dlg1 – Disks large homolog 1, Danio rerio [Q5PYH6]

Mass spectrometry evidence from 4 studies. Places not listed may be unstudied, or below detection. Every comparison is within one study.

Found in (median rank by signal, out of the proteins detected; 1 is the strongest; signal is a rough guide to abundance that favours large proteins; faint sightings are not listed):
* brain	#390 of 800 (1 study)
* retina	#510 of 1300 (1 study)
* liver	#3100 of 5200 (1 study)
* atrium	#3500 of 5300 (1 study)